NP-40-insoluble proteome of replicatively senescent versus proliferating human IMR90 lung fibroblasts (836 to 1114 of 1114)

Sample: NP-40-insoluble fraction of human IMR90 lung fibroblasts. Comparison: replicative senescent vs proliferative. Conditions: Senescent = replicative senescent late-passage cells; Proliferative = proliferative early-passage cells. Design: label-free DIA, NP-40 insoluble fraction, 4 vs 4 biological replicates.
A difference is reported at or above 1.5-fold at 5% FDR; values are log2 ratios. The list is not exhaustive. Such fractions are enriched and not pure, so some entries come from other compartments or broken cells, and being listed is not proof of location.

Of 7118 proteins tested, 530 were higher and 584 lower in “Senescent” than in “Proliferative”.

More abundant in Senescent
8-oxo-dGDP phosphatase NUDT18 (NUDT18): +0.7, 4/4 agree, q=0.002; Sideroflexin-3 (SFXN3): +0.7, 4/4 agree, q=0.02; ADP-ribosyl cyclase/cyclic ADP-ribose hydrolase 2 (BST1): +0.7, 4/4 agree, q=0.0004; Putative phospholipase B-like 2 (PLBD2): +0.7, 4/4 agree, q=0.008; Proteasome activator complex subunit 2 (PSME2): +0.7, 4/4 agree, q=0.01; Coenzyme Q-binding protein COQ10 homolog B, mitochondrial (COQ10B): +0.7, 4/4 agree, q=0.003; Epidermal growth factor receptor kinase substrate 8-like protein 2 (EPS8L2): +0.7, 4/4 agree, q=0.003; 3-ketoacyl-CoA thiolase, peroxisomal (ACAA1): +0.7, 4/4 agree, q=0.002; Synaptogyrin-1 (SYNGR1): +0.7, 4/4 agree, q=0.04; H(+)/Cl(-) exchange transporter 7 (CLCN7): +0.7, 4/4 agree, q=0.03; Prolyl endopeptidase FAP (FAP): +0.7, 4/4 agree, q=0.004; Ubiquitin-conjugating enzyme E2 N (UBE2N): +0.7, 4/4 agree, q=0.03; Lipoamide acyltransferase component of branched-chain alpha-keto acid dehydrogenase complex, mitochondrial (DBT): +0.7, 4/4 agree, q=0.001; E3 ubiquitin-protein ligase TRIM38 (TRIM38): +0.7, 4/4 agree, q=0.001; Regulator of G-protein signaling 20 (RGS20): +0.7, 4/4 agree, q=0.002; Malonate--CoA ligase ACSF3, mitochondrial (ACSF3): +0.7, 4/4 agree, q=0.006; Lupus La protein (SSB): +0.7, 4/4 agree, q=0.003; 5-oxoprolinase (OPLAH): +0.7, 4/4 agree, q=0.05.
NAD(P)H oxidoreductase RTN4IP1, mitochondrial (RTN4IP1): +0.7, 4/4 agree, q=0.02; Glycoprotein-N-acetylgalactosamine 3-beta-galactosyltransferase 1 (C1GALT1): +0.7, 4/4 agree, q=0.004; Probable thioesterase PNKD (PNKD): +0.7, 4/4 agree, q=0.05; Protein RUFY3 (RUFY3): +0.7, 4/4 agree, q=0.003; 5'-nucleotidase (NT5E): +0.7, 4/4 agree, q=0.0006; Gamma-enolase (ENO2): +0.7, 4/4 agree, q=0.006; Sterol carrier protein 2 (SCP2): +0.7, 4/4 agree, q=0.001; Isobutyryl-CoA dehydrogenase, mitochondrial (ACAD8): +0.7, 4/4 agree, q=0.0003; Short-chain specific acyl-CoA dehydrogenase, mitochondrial (ACADS): +0.7, 4/4 agree, q=0.03; Antiviral innate immune response effector IFIT1 (IFIT1): +0.7, 4/4 agree, q=0.001; Large ribosomal subunit protein uL11m (MRPL11): +0.7, 4/4 agree, q=0.01; Aldehyde dehydrogenase X, mitochondrial (ALDH1B1): +0.7, 4/4 agree, q=0.001; Peptidyl-prolyl cis-trans isomerase FKBP7 (FKBP7): +0.7, 4/4 agree, q=0.03; Pre-B-cell leukemia transcription factor-interacting protein 1 (PBXIP1): +0.7, 4/4 agree, q=0.0003; Follistatin-related protein 1 (FSTL1): +0.7, 4/4 agree, q=0.02; FYVE, RhoGEF and PH domain-containing protein 4 (FGD4): +0.7, 4/4 agree, q=0.04; NADH-ubiquinone oxidoreductase chain 5 (MT-ND5): +0.7, 4/4 agree, q=0.02; Reticulon-4 (RTN4): +0.7, 4/4 agree, q=0.02.
BBSome complex member BBS2 (BBS2): +0.7, 4/4 agree, q=0.009; Proteasome activator complex subunit 1 (PSME1): +0.7, 4/4 agree, q=0.03; cGMP-dependent protein kinase 1 (PRKG1): +0.7, 4/4 agree, q=0.0009; Small ribosomal subunit protein bS6m (MRPS6): +0.6, 4/4 agree, q=0.01; Voltage-dependent calcium channel subunit alpha-2/delta-1 (CACNA2D1): +0.6, 4/4 agree, q=0.0002; Inorganic pyrophosphatase (PPA1): +0.6, 4/4 agree, q=0.008; Transforming acidic coiled-coil-containing protein 1 (TACC1): +0.6, 4/4 agree, q=0.005; Large ribosomal subunit protein mL66 (MRPS18A): +0.6, 4/4 agree, q=0.05; Junction-mediating and -regulatory protein (JMY): +0.6, 4/4 agree, q=0.01; Heme-binding protein 1 (HEBP1): +0.6, 4/4 agree, q=0.01; NAD-dependent malic enzyme, mitochondrial (ME2): +0.6, 4/4 agree, q=0.007; Caveolae-associated protein 3 (CAVIN3): +0.6, 4/4 agree, q=0.002; Succinate--CoA ligase [GDP-forming] subunit beta, mitochondrial (SUCLG2): +0.6, 4/4 agree, q=0.0008; Tumor necrosis factor receptor type 1-associated DEATH domain protein (TRADD): +0.6, 4/4 agree, q=0.0009; Probable N-acetyltransferase 14 (NAT14): +0.6, 4/4 agree, q=0.008; Neurolysin, mitochondrial (NLN): +0.6, 4/4 agree, q=0.04; AP-1 complex subunit sigma-3 (AP1S3): +0.6, 2/2 agree, q=0.02; AP-1 complex subunit sigma-1A (AP1S1): +0.6, 4/4 agree, q=0.0008.
Pleckstrin homology domain-containing family O member 2 (PLEKHO2): +0.6, 4/4 agree, q=0.005; Flavin reductase (NADPH) (BLVRB): +0.6, 4/4 agree, q=0.003; Stromal interaction molecule 1 (STIM1): +0.6, 4/4 agree, q=0.02; Wolframin (WFS1): +0.6, 4/4 agree, q=0.007; Tumor protein D54 (TPD52L2): +0.6, 4/4 agree, q=0.01; Endoplasmic reticulum aminopeptidase 1 (ERAP1): +0.6, 4/4 agree, q=0.01; Methyl-CpG-binding protein 2 (MECP2): +0.6, 4/4 agree, q=0.03; Acyl-coenzyme A diphosphatase NUDT19 (NUDT19): +0.6, 4/4 agree, q=0.009; Syntaxin-binding protein 2 (STXBP2): +0.6, 4/4 agree, q=0.003; Peptidyl-prolyl cis-trans isomerase FKBP1A (FKBP1A): +0.6, 4/4 agree, q=0.03; Reversion-inducing cysteine-rich protein with Kazal motifs (RECK): +0.6, 4/4 agree, q=0.0008; HLA class I histocompatibility antigen, B alpha chain (HLA-B): +0.6, 4/4 agree, q=0.01; NADH dehydrogenase [ubiquinone] iron-sulfur protein 2, mitochondrial (NDUFS2): +0.6, 4/4 agree, q=0.01; Small ribosomal subunit protein uS11m (MRPS11): +0.6, 4/4 agree, q=0.001; Partitioning defective 6 homolog gamma (PARD6G): +0.6, 4/4 agree, q=0.04; Septin-11 (SEPTIN11): +0.6, 4/4 agree, q=0.0007; Ubiquitin carboxyl-terminal hydrolase MINDY-2 (MINDY2): +0.6, 3/3 agree, q=0.03; Large ribosomal subunit protein uL23m (MRPL23): +0.6, 4/4 agree, q=0.02.
Small ribosomal subunit protein uS14m (MRPS14): +0.6, 4/4 agree, q=0.02; Pentraxin-related protein PTX3 (PTX3): +0.6, 4/4 agree, q=0.006; Calcium uptake protein 2, mitochondrial (MICU2): +0.6, 4/4 agree, q=0.004; Flotillin-2 (FLOT2): +0.6, 4/4 agree, q=0.0006; Adenine phosphoribosyltransferase (APRT): +0.6, 4/4 agree, q=0.008; Ras-specific guanine nucleotide-releasing factor 2 (RASGRF2): +0.6, 4/4 agree, q=0.05; Synaptopodin (SYNPO): +0.6, 4/4 agree, q=0.01; Large ribosomal subunit protein bL20m (MRPL20): +0.6, 4/4 agree, q=0.03; Protein C-mannosyl-transferase DPY19L3 (DPY19L3): +0.6, 4/4 agree, q=0.02; Integral membrane protein GPR180 (GPR180): +0.6, 4/4 agree, q=0.008; Protein FAM3A (FAM3A): +0.6, 4/4 agree, q=0.03; Adenylate kinase isoenzyme 5 (AK5): +0.6, 4/4 agree, q=0.0009; Fructose-bisphosphate aldolase A (ALDOA): +0.6, 4/4 agree, q=0.04; Serine dehydratase-like (SDSL): +0.6, 4/4 agree, q=0.01; Hypoxia up-regulated protein 1 (HYOU1): +0.6, 4/4 agree, q=0.001; Sorting nexin-6 (SNX6): +0.6, 4/4 agree, q=0.003; Endoplasmic reticulum-Golgi intermediate compartment protein 1 (ERGIC1): +0.6, 4/4 agree, q=0.0008; ADP-ribosylation factor-like protein 8B (ARL8B): +0.6, 4/4 agree, q=0.002.
Cytosol aminopeptidase (LAP3): +0.6, 4/4 agree, q=0.0004; WD repeat-containing protein 44 (WDR44): +0.6, 4/4 agree, q=0.01; Glutamine amidotransferase-like class 1 domain-containing protein 1 (GATD1): +0.6, 4/4 agree, q=0.005; EVI5-like protein (EVI5L): +0.6, 4/4 agree, q=0.01; Ubiquitin-fold modifier 1 (UFM1): +0.6, 4/4 agree, q=0.03; Lipid droplet assembly factor 1 (LDAF1): +0.6, 4/4 agree, q=0.0009; Inactive hydroxysteroid dehydrogenase-like protein 1 (HSDL1): +0.6, 4/4 agree, q=0.0009; ATP synthase mitochondrial F1 complex assembly factor 2 (ATPAF2): +0.6, 4/4 agree, q=0.02; LysM and putative peptidoglycan-binding domain-containing protein 3 (LYSMD3): +0.6, 4/4 agree, q=0.03; Cell cycle progression protein 1 (CCPG1): +0.6, 4/4 agree, q=0.003; Oxaloacetate tautomerase FAHD1, mitochondrial (FAHD1): +0.6, 4/4 agree, q=0.002; Very-long-chain 3-oxoacyl-CoA reductase (HSD17B12): +0.6, 4/4 agree, q=0.02; Aminopeptidase B (RNPEP): +0.6, 4/4 agree, q=0.001; Calpain small subunit 1 (CAPNS1): +0.6, 4/4 agree, q=0.006; V-type proton ATPase subunit d 1 (ATP6V0D1): +0.6, 4/4 agree, q=0.0006; Ras-related protein R-Ras (RRAS): +0.6, 4/4 agree, q=0.03; Lysophospholipase-like protein 1 (LYPLAL1): +0.6, 4/4 agree, q=0.002; Electrogenic aspartate/glutamate antiporter SLC25A12, mitochondrial (SLC25A12): +0.6, 4/4 agree, q=0.02.
Glycylpeptide N-tetradecanoyltransferase 1 (NMT1): +0.6, 4/4 agree, q=0.04; Peroxiredoxin-6 (PRDX6): +0.6, 4/4 agree, q=0.001; Nucleoside diphosphate kinase 3 (NME3): +0.6, 4/4 agree, q=0.002; Non-selective voltage-gated ion channel VDAC2 (VDAC2): +0.6, 4/4 agree, q=0.03; Small ribosomal subunit protein bS21m (MRPS21): +0.6, 4/4 agree, q=0.02; NADH dehydrogenase [ubiquinone] iron-sulfur protein 3, mitochondrial (NDUFS3): +0.6, 4/4 agree, q=0.05; Adenosine 5'-monophosphoramidase HINT1 (HINT1): +0.6, 4/4 agree, q=0.05; Collagen alpha-1(VIII) chain (COL8A1): +0.6, 4/4 agree, q=0.005; Mannosyl-oligosaccharide 1,2-alpha-mannosidase IC (MAN1C1): +0.6, 4/4 agree, q=0.05; Lysophospholipid acyltransferase 5 (LPCAT3): +0.6, 4/4 agree, q=0.03; Serine hydroxymethyltransferase, mitochondrial (SHMT2): +0.6, 4/4 agree, q=0.006; Receptor-type tyrosine-protein phosphatase mu (PTPRM): +0.6, 4/4 agree, q=0.003; Arylamine N-acetyltransferase 1 (NAT1): +0.6, 4/4 agree, q=0.002; Endonuclease G, mitochondrial (ENDOG): +0.6, 4/4 agree, q=0.009; Amphiphysin (AMPH): +0.6, 4/4 agree, q=0.01; Large ribosomal subunit protein uL30m (MRPL30): +0.6, 4/4 agree, q=0.03; Stomatin (STOM): +0.6, 4/4 agree, q=0.003; Rho GTPase-activating protein 1 (ARHGAP1): +0.6, 4/4 agree, q=0.007.
tRNA pseudouridine synthase-like 1 (PUSL1): +0.6, 4/4 agree, q=0.002; Large ribosomal subunit protein mL65 (MRPS30): +0.6, 4/4 agree, q=0.004.

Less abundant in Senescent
Methyl-CpG-binding domain protein 4 (MBD4): -0.7, 4/4 agree, q=0.003; 5-formyltetrahydrofolate cyclo-ligase (MTHFS): -0.7, 3/3 agree, q=0.01; High mobility group protein B2 (HMGB2): -0.7, 4/4 agree, q=0.04; SWI/SNF-related matrix-associated actin-dependent regulator of chromatin subfamily A containing DEAD/H box 1 (SMARCAD1): -0.7, 4/4 agree, q=0.02; Centromere protein F (CENPF): -0.7, 4/4 agree, q=0.006; Receptor-type tyrosine-protein phosphatase F (PTPRF): -0.7, 4/4 agree, q=0.0003; Msx2-interacting protein (SPEN): -0.7, 4/4 agree, q=0.003; Origin recognition complex subunit 3 (ORC3): -0.7, 4/4 agree, q=0.003; Zinc finger and BTB domain-containing protein 40 (ZBTB40): -0.7, 4/4 agree, q=0.005; Zinc finger MYM-type protein 1 (ZMYM1): -0.7, 4/4 agree, q=0.001; TGF-beta receptor type-1 (TGFBR1): -0.7, 4/4 agree, q=0.005; Peroxynitrite isomerase THAP4 (THAP4): -0.7, 3/3 agree, q=0.02; Transcription elongation factor SPT6 (SUPT6H): -0.7, 4/4 agree, q=0.01; Sister chromatid cohesion protein PDS5 homolog A (PDS5A): -0.7, 4/4 agree, q=0.001; Zinc transporter ZIP1 (SLC39A1): -0.7, 4/4 agree, q=0.006; Protein virilizer homolog (VIRMA): -0.7, 4/4 agree, q=0.002; Transcription factor Jun (JUN): -0.7, 4/4 agree, q=0.01; Transcriptional adapter 2-beta (TADA2B): -0.7, 3/3 agree, q=0.01; Serine hydroxymethyltransferase, cytosolic (SHMT1): -0.7, 4/4 agree, q=0.002; Proliferating cell nuclear antigen (PCNA): -0.7, 4/4 agree, q=0.0003; PWWP domain-containing protein 2A (PWWP2A): -0.7, 4/4 agree, q=0.001; G patch domain-containing protein 4 (GPATCH4): -0.7, 4/4 agree, q=0.005; Exosome complex component RRP46 (EXOSC5): -0.7, 4/4 agree, q=0.006; Ribonucleoside-diphosphate reductase large subunit (RRM1): -0.7, 4/4 agree, q=0.001; Pogo transposable element with ZNF domain (POGZ): -0.7, 4/4 agree, q=0.006.
SWI/SNF-related matrix-associated actin-dependent regulator of chromatin subfamily A member 5 (SMARCA5): -0.7, 4/4 agree, q=0.001; AT-rich interactive domain-containing protein 1A (ARID1A): -0.7, 4/4 agree, q=0.007; Nuclear mitotic apparatus protein 1 (NUMA1): -0.7, 4/4 agree, q=0.008; CREB-binding protein (CREBBP): -0.7, 4/4 agree, q=0.003; E1A-binding protein p400 (EP400): -0.7, 4/4 agree, q=0.005; Pre-B-cell leukemia transcription factor 2 (PBX2): -0.7, 4/4 agree, q=0.006; Ligand-dependent corepressor (LCOR): -0.7, 4/4 agree, q=0.02; rRNA N(6)-adenosine-methyltransferase ZCCHC4 (ZCCHC4): -0.7, 4/4 agree, q=0.003; KAT8 regulatory NSL complex subunit 3 (KANSL3): -0.7, 4/4 agree, q=0.004; DNA/RNA-binding protein KIN17 (KIN): -0.7, 4/4 agree, q=0.0006; Double-strand-break repair protein rad21 homolog (RAD21): -0.7, 4/4 agree, q=0.01; Zinc finger protein basonuclin-2 (BNC2): -0.7, 4/4 agree, q=0.003; DNA topoisomerase 3-alpha (TOP3A): -0.7, 4/4 agree, q=0.001; E3 ubiquitin-protein ligase RNF169 (RNF169): -0.7, 4/4 agree, q=0.02; Structural maintenance of chromosomes protein 5 (SMC5): -0.7, 4/4 agree, q=0.02; Nuclear receptor corepressor 2 (NCOR2): -0.7, 4/4 agree, q=0.003; Thrombospondin-3 (THBS3): -0.7, 4/4 agree, q=0.03; Smoothelin (SMTN): -0.7, 4/4 agree, q=0.02; Zinc finger protein 24 (ZNF24): -0.7, 4/4 agree, q=0.004; E3 SUMO-protein ligase PIAS4 (PIAS4): -0.7, 4/4 agree, q=0.01; Mitotic spindle assembly checkpoint protein MAD2A (MAD2L1): -0.6, 4/4 agree, q=0.005; Bifunctional 3'-5' exonuclease/ATP-dependent helicase WRN (WRN): -0.6, 4/4 agree, q=0.02; E3 ubiquitin-protein ligase Jade-2 (JADE2): -0.6, 4/4 agree, q=0.008; Microtubule cross-linking factor 2 (MTCL2): -0.6, 4/4 agree, q=0.001; Transcription intermediary factor 1-alpha (TRIM24): -0.6, 4/4 agree, q=0.002.
Retinoblastoma-associated protein (RB1): -0.6, 4/4 agree, q=0.005; Splicing factor 3A subunit 2 (SF3A2): -0.6, 4/4 agree, q=0.01; Anion exchange protein 2 (SLC4A2): -0.6, 4/4 agree, q=0.0006; Histone acetyltransferase KAT8 (KAT8): -0.6, 4/4 agree, q=0.008; Protein NEDD1 (NEDD1): -0.6, 4/4 agree, q=0.0005; WW domain-containing adapter protein with coiled-coil (WAC): -0.6, 4/4 agree, q=0.02; Transcription factor Sp3 (SP3): -0.6, 4/4 agree, q=0.03; FACT complex subunit SPT16 (SUPT16H): -0.6, 4/4 agree, q=0.0006; Nucleolar and coiled-body phosphoprotein 1 (NOLC1): -0.6, 4/4 agree, q=0.002; Histone deacetylase 2 (HDAC2): -0.6, 4/4 agree, q=0.002; Pre-mRNA-splicing regulator WTAP (WTAP): -0.6, 4/4 agree, q=0.002; Breast cancer metastasis-suppressor 1 (BRMS1): -0.6, 4/4 agree, q=0.01; Replication protein A 70 kDa DNA-binding subunit (RPA1): -0.6, 4/4 agree, q=0.0006; Acidic leucine-rich nuclear phosphoprotein 32 family member A (ANP32A): -0.6, 4/4 agree, q=0.006; Structural maintenance of chromosomes protein 3 (SMC3): -0.6, 4/4 agree, q=0.003; Inhibitor of growth protein 5 (ING5): -0.6, 3/3 agree, q=0.03; DNA excision repair protein ERCC-6-like (ERCC6L): -0.6, 4/4 agree, q=0.001; Transducin-like enhancer protein 4 (TLE4): -0.6, 4/4 agree, q=0.02; RNA-binding protein 10 (RBM10): -0.6, 4/4 agree, q=0.001; Structural maintenance of chromosomes flexible hinge domain-containing protein 1 (SMCHD1): -0.6, 4/4 agree, q=0.005; Ataxin-7 (ATXN7): -0.6, 4/4 agree, q=0.01; Transcription factor 12 (TCF12): -0.6, 4/4 agree, q=0.003; Cytoplasmic polyadenylation element-binding protein 2 (CPEB2): -0.6, 4/4 agree, q=0.008; Heterogeneous nuclear ribonucleoprotein H3 (HNRNPH3): -0.6, 4/4 agree, q=0.0003; HAUS augmin-like complex subunit 2 (HAUS2): -0.6, 4/4 agree, q=0.02.
Protein zwilch homolog (ZWILCH): -0.6, 4/4 agree, q=0.01; Regulator of chromosome condensation (RCC1): -0.6, 4/4 agree, q=0.001; Histone-lysine N-methyltransferase EHMT1 (EHMT1): -0.6, 4/4 agree, q=0.004; Cyclin-L2 (CCNL2): -0.6, 3/3 agree, q=0.006; Nucleosome-remodeling factor subunit BPTF (BPTF): -0.6, 4/4 agree, q=0.007; Glucocorticoid modulatory element-binding protein 1 (GMEB1): -0.6, 3/3 agree, q=0.05; Zinc finger protein 629 (ZNF629): -0.6, 4/4 agree, q=0.01; 28S rRNA (uridine-N(3))-methyltransferase (SPOUT1): -0.6, 4/4 agree, q=0.008; Nuclear factor related to kappa-B-binding protein (NFRKB): -0.6, 4/4 agree, q=0.006; Zinc finger protein 644 (ZNF644): -0.6, 4/4 agree, q=0.009; Divergent protein kinase domain 2A (DIPK2A): -0.6, 4/4 agree, q=0.002; Cystine/glutamate transporter (SLC7A11): -0.6, 4/4 agree, q=0.005; Histamine H1 receptor (HRH1): -0.6, 4/4 agree, q=0.05; Non-POU domain-containing octamer-binding protein (NONO): -0.6, 4/4 agree, q=0.009; ORC ubiquitin ligase 1 (OBI1): -0.6, 4/4 agree, q=0.008; Pre-mRNA-splicing factor ATP-dependent RNA helicase DHX16 (DHX16): -0.6, 4/4 agree, q=0.004; Chromobox protein homolog 6 (CBX6): -0.6, 4/4 agree, q=0.001; Target of EGR1 protein 1 (TOE1): -0.6, 4/4 agree, q=0.005; E3 ubiquitin-protein ligase RNF19A (RNF19A): -0.6, 4/4 agree, q=0.02; Deoxycytidine kinase (DCK): -0.6, 4/4 agree, q=0.002; Bromodomain-containing protein 7 (BRD7): -0.6, 4/4 agree, q=0.004; Transcription initiation factor IIB (GTF2B): -0.6, 4/4 agree, q=0.0004; Ubiquitin carboxyl-terminal hydrolase 48 (USP48): -0.6, 4/4 agree, q=0.001; 3'-5' exoribonuclease 1 (ERI1): -0.6, 4/4 agree, q=0.001; LIM domain 7 (LMO7): -0.6, 4/4 agree, q=0.001.
Nuclear exosome regulator NRDE2 (NRDE2): -0.6, 4/4 agree, q=0.01; G patch domain-containing protein 1 (GPATCH1): -0.6, 4/4 agree, q=0.01; WD repeat-containing protein 89 (WDR89): -0.6, 4/4 agree, q=0.03; Negative elongation factor B (NELFB): -0.6, 4/4 agree, q=0.01; 1-phosphatidylinositol 4,5-bisphosphate phosphodiesterase gamma-1 (PLCG1): -0.6, 4/4 agree, q=0.03; Nucleoporin NDC1 (NDC1): -0.6, 4/4 agree, q=0.001; MORC family CW-type zinc finger protein 3 (MORC3): -0.6, 4/4 agree, q=0.002; Lysine-specific demethylase 2A (KDM2A): -0.6, 4/4 agree, q=0.0006; Zinc finger protein 281 (ZNF281): -0.6, 4/4 agree, q=0.005; Non-structural maintenance of chromosomes element 4 homolog A (NSMCE4A): -0.6, 4/4 agree, q=0.007; Speckle targeted PIP5K1A-regulated poly(A) polymerase (TUT1): -0.6, 4/4 agree, q=0.003; Gap junction gamma-1 protein (GJC1): -0.6, 4/4 agree, q=0.001; RecQ-like DNA helicase BLM (BLM): -0.6, 3/3 agree, q=0.005; Nucleolar RNA helicase 2 (DDX21): -0.6, 4/4 agree, q=0.001; Bone morphogenetic protein receptor type-2 (BMPR2): -0.6, 4/4 agree, q=0.002; Uncharacterized protein C1orf198 (C1orf198): -0.6, 4/4 agree, q=0.006; Adrenocortical dysplasia protein homolog (ACD): -0.6, 4/4 agree, q=0.008; Myb/SANT DNA binding domain containing 2 (MSANTD2): -0.6, 4/4 agree, q=0.007; Multiple myeloma tumor-associated protein 2 (MMTAG2): -0.6, 4/4 agree, q=0.003; Nucleolar protein 9 (NOP9): -0.6, 4/4 agree, q=0.0006; RNA exonuclease 1 homolog (REXO1): -0.6, 3/3 agree, q=0.04; BRCA2 and CDKN1A-interacting protein (BCCIP): -0.6, 4/4 agree, q=0.002; Ski-like protein (SKIL): -0.6, 3/3 agree, q=0.03; Trimethylguanosine synthase (TGS1): -0.6, 4/4 agree, q=0.004; Histone-lysine N-methyltransferase EHMT2 (EHMT2): -0.6, 4/4 agree, q=0.008.
Sodium channel and clathrin linker 1 (SCLT1): -0.6, 4/4 agree, q=0.02; Histone acetyltransferase p300 (EP300): -0.6, 4/4 agree, q=0.006; DNA ligase 3 (LIG3): -0.6, 4/4 agree, q=0.001; Transcription factor ETV6 (ETV6): -0.6, 4/4 agree, q=0.007; Uncharacterized protein C19orf47 (C19orf47): -0.6, 4/4 agree, q=0.02; Bromodomain and PHD finger-containing protein 3 (BRPF3): -0.6, 4/4 agree, q=0.001; Ras-responsive element-binding protein 1 (RREB1): -0.6, 4/4 agree, q=0.008; Nuclear factor interleukin-3-regulated protein (NFIL3): -0.6, 4/4 agree, q=0.03; Glucocorticoid modulatory element-binding protein 2 (GMEB2): -0.6, 4/4 agree, q=0.05; E3 ubiquitin-protein ligase RNF149 (RNF149): -0.6, 4/4 agree, q=0.003; Pleckstrin homology-like domain family B member 2 (PHLDB2): -0.6, 4/4 agree, q=0.002; SWI/SNF-related matrix-associated actin-dependent regulator of chromatin subfamily B member 1 (SMARCB1): -0.6, 4/4 agree, q=0.002; Bromodomain-containing protein 1 (BRD1): -0.6, 4/4 agree, q=0.002; Transcription elongation factor A protein 1 (TCEA1): -0.6, 4/4 agree, q=0.004; Forkhead box protein P4 (FOXP4): -0.6, 3/3 agree, q=0.01; Histone acetyltransferase KAT7 (KAT7): -0.6, 4/4 agree, q=0.006; Calponin-1 (CNN1): -0.6, 4/4 agree, q=0.004; Kelch repeat and BTB domain-containing protein 2 (KBTBD2): -0.6, 4/4 agree, q=0.008; Deoxyhypusine synthase (DHPS): -0.6, 3/3 agree, q=0.02; Teneurin-3 (TENM3): -0.6, 4/4 agree, q=0.005; Histone-binding protein RBBP4 (RBBP4): -0.6, 4/4 agree, q=0.004; Dimethyladenosine transferase (DIMT1): -0.6, 4/4 agree, q=0.0006; E3 SUMO-protein ligase PIAS1 (PIAS1): -0.6, 4/4 agree, q=0.003; PHD finger protein 23 (PHF23): -0.6, 4/4 agree, q=0.03; Abasic site processing protein HMCES (HMCES): -0.6, 4/4 agree, q=0.007.
Pleckstrin homology domain-containing family A member 2 (PLEKHA2): -0.6, 4/4 agree, q=0.001.